CST6 Cystatin-M in Homo sapiens [Q15828]

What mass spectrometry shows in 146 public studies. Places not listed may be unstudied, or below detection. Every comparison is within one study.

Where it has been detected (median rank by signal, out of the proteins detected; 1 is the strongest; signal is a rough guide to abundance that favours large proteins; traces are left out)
stratum corneum [rank 72 of 1800 (2 studies, 56 to 89)]
sweat [rank 58 of 920 (2 studies, 56 to 61)]
amniotic fluid [rank 100 of 1700 (2 studies, 93 to 110)]
skin epidermis [rank 60 of 240 (1 study)]
epidermis of skin equivalent [rank 280 of 3700 (1 study)]
urine [rank 150 of 810 (14 studies, middle half 98 to 210)]
seminal plasma [rank 160 of 780 (1 study)]
intracranial artery [rank 140 of 420 (1 study)]
semen [rank 270 of 1300 (2 studies, 210 to 320)]
epidermis [rank 310 of 820 (2 studies, 190 to 430)]
alveoli [rank 420 of 1400 (1 study)]
skin [rank 580 of 2400 (12 studies, middle half 310 to 770)]
bronchoalveolar lavage fluid [rank 520 of 1800 (3 studies, 410 to 770)]
vitreous humor [rank 300 of 600 (2 studies, 260 to 350)]
aqueous humor [rank 390 of 940 (4 studies, 330 to 490)]
blood serum [rank 390 of 890 (2 studies, 270 to 510)]
dermal interstitial fluid [rank 480 of 1300 (1 study)]
organotypic epidermis [rank 1100 of 6700 (1 study)]
small airway [rank 720 of 2600 (1 study)]
cerebrospinal fluid [rank 470 of 990 (8 studies, middle half 430 to 630)]
gastric tumor stroma [rank 600 of 1500 (1 study)]
wound fluid [rank 430 of 750 (1 study)]
skin organoid epidermis [rank 1300 of 7100 (1 study)]
naive B cells [rank 700 of 1800 (1 study)]
skin dermal-epidermal junction [rank 530 of 920 (1 study)]
blood plasma [rank 490 of 750 (4 studies, 400 to 530)]
epithelium overlying fibroblastic foci [rank 980 of 2500 (1 study)]
sputum [rank 650 of 960 (1 study)]
uterine fluid [rank 1100 of 2400 (1 study)]
fibroblastic foci [rank 1100 of 2700 (1 study)]
honeycomb cyst airway [rank 1300 of 3500 (1 study)]
tear fluid [rank 1200 of 3000 (3 studies, 1100 to 2000)]
B cells [rank 1100 of 2000 (1 study)]
CD8+ T cells [rank 1100 of 2100 (1 study)]
anus [rank 1400 of 2600 (1 study)]
exocrine pancreas parenchyma [rank 1400 of 2500 (1 study)]
pancreatic stroma [rank 1300 of 2000 (1 study)]
transplanted colon organoids [rank 2000 of 4700 (1 study)]
thyroid [rank 1300 of 1900 (1 study)]
tumor interstitial fluid [rank 1500 of 2200 (1 study)]
melanoma [rank 2500 of 6100 (2 studies, 810 to 4200)]
thyroid gland [rank 2200 of 4100 (2 studies, 1400 to 2900)]
metastatic pancreatic ductal adenocarcinoma tumor [rank 3000 of 7000 (1 study)]
Panc 10.05 cells [rank 2800 of 5500 (1 study)]
colon goblet cells [rank 3300 of 6800 (1 study)]
luminal progenitor cells [rank 3400 of 5800 (1 study)]
pancreas [rank 3700 of 6400 (1 study)]
kidney tubules [rank 3300 of 5000 (1 study)]
Calu-3 cells (Homo sapiens with Severe acute respiratory syndrome coronavirus 2) [rank 4200 of 7400 (1 study)]
SU.86.86 cells [rank 4500 of 7900 (1 study)]
thoracic aorta [rank 4300 of 6800 (1 study)]
colon organoids [rank 4600 of 7400 (1 study)]
H441 cells [rank 4700 of 7700 (2 studies, 4700 to 4800)]
cardiac organoids [rank 4400 of 6600 (1 study)]
SNU-C5 cells [rank 4900 of 8000 (1 study)]
Huh7 cells [rank 4700 of 7200 (1 study)]
HCT116 cells [rank 5200 of 8300 (1 study)]
kidney tubulointerstitium [rank 4700 of 6800 (1 study)]
SNU-C5 cells (Homo sapiens with Escherichia coli) [rank 5400 of 9100 (1 study)]

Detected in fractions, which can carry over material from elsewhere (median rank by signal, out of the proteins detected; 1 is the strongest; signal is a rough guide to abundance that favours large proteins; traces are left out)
HCT116 cells, culture medium [rank 66 of 2400 (2 studies, 49 to 84)]
urine, light chain extract [rank 27 of 160 (1 study)]
amniotic epithelial cells, culture medium [rank 90 of 890 (1 study)]
HCC4006 cells, culture medium [rank 99 of 850 (1 study)]
amniotic fluid, depleted of abundant proteins (Homo sapiens with Human cytomegalovirus) [rank 110 of 960 (1 study)]
pancreatic cancer cell lines, culture medium [rank 170 of 1800 (1 study)]
SW480 cells, culture medium [rank 260 of 3700 (2 studies, 130 to 390)]
colorectal cancer cell lines, culture medium [rank 290 of 4100 (1 study)]
blood plasma, perchloric acid-soluble fraction [rank 170 of 660 (1 study)]
blood plasma, depleted of abundant proteins [rank 270 of 1300 (6 studies, 73 to 730)]
urine, extracellular vesicles [rank 300 of 1700 (2 studies, 50 to 550)]
colorectal cancer organoids, culture medium [rank 440 of 3700 (1 study)]
monocyte-derived macrophages, cell surface [rank 240 of 890 (1 study)]
keratinocytes, culture medium [rank 280 of 1200 (1 study)]
HNSCC cell lines, culture medium [rank 490 of 3000 (1 study)]
HBEC34-KT cells, culture medium [rank 680 of 5000 (1 study)]
H2228 cells, culture medium [rank 380 of 1300 (1 study)]
nasal epithelial cells, mucus [rank 740 of 4000 (1 study)]
bone marrow mesenchymal stromal cells, culture medium [rank 550 of 1900 (1 study)]
LoVo cells, culture medium [rank 580 of 2100 (1 study)]
HPDE cells, culture medium [rank 580 of 2000 (1 study)]
bronchial epithelial cells, mucus [rank 840 of 4000 (1 study)]
cancer-associated fibroblasts, culture medium [rank 1000 of 4100 (1 study)]

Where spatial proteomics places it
nucleus (UniProt gives secreted) [NCI-H2009 cells, NCI-H727 cells]

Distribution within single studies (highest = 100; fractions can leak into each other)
pancreas cancer cell lines 100, upper aerodigestive tract cancer cell lines 22, esophagus cancer cell lines 21, urinary tract cancer cells 11, down to stomach cancer cell lines 3
HCC1937 cells 100, HCC70 cells 25, HCC1187 cells 23, SK-BR-3 cells 21, down to LCC2 cells 14
BT-20 cells 100, HCC38 cells 44, HCC1419 cells 16, HCC1143 cells 14, down to MCF7 cells 9
colorectal cancer cell lines culture medium 100, cancer-associated fibroblasts culture medium 33, lung cancer cell lines culture medium 22, pancreatic cancer cell lines culture medium 19
Panc 10.05 cells 100, SW1990 cells 21
NCI-H1975 cells culture medium 100, NCI-H1437 cells culture medium 4
fractions of MDA-MB-231 cells: large extracellular vesicles 100, motile vesicles 33, small extracellular vesicles 18, blebbisomes 13

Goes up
about 26 weeks vs about 20 weeks of gestation [albumin-depleted amniotic fluid from pregnant women]: 2x (n=7)
term vs second trimester gestation [extracellular vesicles isolated from human amniotic fluid]: 2.3x (n=6)
DZNep vs vehicle, mock-infected [primary normal human bronchial epithelial cells (NHBE) grown in culture]: 1.7x (n=6)
covalent PIN1 inhibitor CL41 vs DMSO [cultured human cells]: 1.6x (n=2)
PHD2 and GSTP1 double knockout vs control [human HT29 colorectal cancer cells]: 1.7x (n=3)
hydrogen peroxide (2 h, lysed 24 h later) vs untreated [proliferative early-passage human IMR90 lung fibroblasts]: 1.7x (n=3)
TGFb1 (20 ng/ml, 5 h) vs untreated, both with control siRNA [conditioned medium of immortalized Duchenne muscular dystrophy human myotubes]: 5.4x (n=3)
TGFb1 (20 ng/ml, 5 h) vs untreated, both with SETDB1 knockdown [conditioned medium of immortalized Duchenne muscular dystrophy human myotubes]: 4.2x (n=3)
abrocitinib 4 weeks vs before treatment, lesional skin [skin tape strips from adults with moderate-to-severe atopic dermatitis, abrocitinib arm]: 3.5x (n=11)
CKD stage 5 vs healthy controls [urine of adult people]: 6.2x (n=6)
CKD stage 5 vs CKD stage 1 [urine of adult people]: 12x (n=9)
recipients 4 weeks after transplantation vs donors before transplantation [urine of people in living kidney transplantation]: 11x (n=23)
recipients 1 year after transplantation vs donors before transplantation [urine of people in living kidney transplantation]: 14x (n=4)

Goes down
22Rv1 prostate cancer cells vs benign RWPE-1 cells, both in MEM [human 22Rv1 prostate cancer cells vs human RWPE-1 benign prostate epithelial cells]: quantified only in RWPE-1 MEM (n=3)
gefitinib (48 h) vs untreated, both with control siRNA [human A431 epidermoid carcinoma cells]: 1.4x (n=3)
gefitinib (48 h) vs untreated, both with BCL6 siRNA [human A431 epidermoid carcinoma cells]: 1.9x (n=3)
adrenocortical tumour vs normal adrenal tissue [adrenal gland tissue from children]: 2.4x (n=32)
about 31-33 weeks vs about 26 weeks of gestation [albumin-depleted amniotic fluid from pregnant women]: 2.4x (n=7)
COVID-19 patients vs healthy controls [high-abundance-protein-depleted serum from adult humans]: 1.5x (n=7)
triple-negative breast tumor vs matched adjacent non-tumor tissue [surgically resected breast tissue from patients with triple-negative breast cancer]: 4.1x (n=9)
alpha variant SARS-CoV-2 (3 days) vs not infected [human Calu-3 lung adenocarcinoma cells]: 1.4x (n=3)
gefitinib-resistant HCC827/GR vs parental HCC827 [human HCC827 lung adenocarcinoma cells]: quantified only in HCC827 parental (n=3)
auxin-induced UPF1 depletion (12 h) vs DMSO [human HCT116 cells with auxin-inducible degron-tagged UPF1]: 2x (n=3)
auxin-induced UPF1 depletion (15 h) vs DMSO [human HCT116 cells with auxin-inducible degron-tagged UPF1]: 1.8x (n=5)
auxin-induced UPF1 depletion (24 h) vs DMSO [human HCT116 cells with auxin-inducible degron-tagged UPF1]: 1.5x (n=4)
lesional vs non-lesional skin of psoriasis patients [laser-microdissected inner epidermis (excluding stratum corneum) of human skin biopsies]: 2.2x (n=8)
lesional psoriasis skin vs healthy control skin [laser-microdissected inner epidermis (excluding stratum corneum) of human skin biopsies]: 2.6x (n=8)
LNCaP prostate cancer cells vs benign RWPE-1 cells, both in MEM [human LNCaP prostate cancer cells vs human RWPE-1 benign prostate epithelial cells]: quantified only in RWPE-1 MEM (n=3)
WEHI-092 (6 h) vs DMSO [human MDA-MB-231 breast cancer cells]: 2x (n=5)
5 uM brequinar (7 days) vs DMSO [human PaTu-8902 pancreatic cancer cells]: 1.7x (n=3)
PC3 prostate cancer cells vs benign RWPE-1 cells, both in MEM [human PC3 prostate cancer cells vs human RWPE-1 benign prostate epithelial cells]: quantified only in RWPE-1 MEM (n=3)
2 days after wounding vs 1 day after wounding [full-thickness skin biopsies from leg wounds of healthy older adults]: 2x (n=14)
7 days after wounding vs 1 day after wounding [full-thickness skin biopsies from leg wounds of healthy older adults]: 2.2x (n=14)

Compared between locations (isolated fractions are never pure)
late vs early endosomes, infected without amphotericin B [Homo sapiens A549 cells]: 1.9x higher (n=3)
amniotic mesenchymal stem cell medium vs amniotic epithelial cell medium [Homo sapiens culture medium]: quantified only in hAEC medium (n=3)
immune-enriched vs tumor-enriched cellular neighborhood [archival FFPE triple-negative breast cancer tissue, laser-microdissected cellular neighborhoods]: 4.3x higher (n=4)
PC3 vs 22RV1 cells, both vehicle controls in full medium [Homo sapiens]: 7.6x lower (n=2)